At2g26110 (Uncharacterized protein At2g26110), Arabidopsis thaliana

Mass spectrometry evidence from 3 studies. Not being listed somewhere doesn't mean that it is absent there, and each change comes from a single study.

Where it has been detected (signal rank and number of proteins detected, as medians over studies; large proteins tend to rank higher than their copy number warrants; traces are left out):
seedling [#3200 of 5000 (1 study)]
whole plant [#5700 of 10000 (1 study)]

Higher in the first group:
seeds of Arabidopsis thaliana accession Cvi-0 | imbibed (48 h) vs after-ripened seeds, monosomal fraction | 4.9-fold (n=3)

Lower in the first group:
whole seedlings of Arabidopsis thaliana Col-0 grown 3 days in the dark | 24 h white light vs 0 h (etiolated) | 2.1-fold (n=3)
whole seedlings of Arabidopsis thaliana Col-0 grown 3 days in the dark | 72 h white light vs 0 h (etiolated) | 5.6-fold (n=3)
whole seedlings of Arabidopsis thaliana Col-0 grown 3 days in the dark | 96 h white light vs 0 h (etiolated) | 3.3-fold (n=3)